# Nudix hydrolase 9 (NUDT9) in Equus caballus [A0A3Q2HZH7]

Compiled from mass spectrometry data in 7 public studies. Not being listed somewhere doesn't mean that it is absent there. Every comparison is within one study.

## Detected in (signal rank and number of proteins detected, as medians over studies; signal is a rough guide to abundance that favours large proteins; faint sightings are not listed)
• myofibroblasts — no. 730 of 3200 (1 study)
• left atrium — no. 750 of 3100 (3 studies, 420 to 1200)
• left ventricle — no. 820 of 3600 (2 studies, 660 to 970)
• right atrium — no. 980 of 3900 (2 studies, 690 to 1300)
• common digital extensor tendon — no. 1100 of 3800 (1 study)
• right ventricle — no. 1200 of 4600 (1 study)
• superficial digital flexor tendon — no. 1200 of 4600 (1 study)
• deep digital flexor tendon — no. 1300 of 3900 (1 study)
• endometrium — no. 1000 of 2000 (1 study)
• articular cartilage — no. 1400 of 3000 (1 study)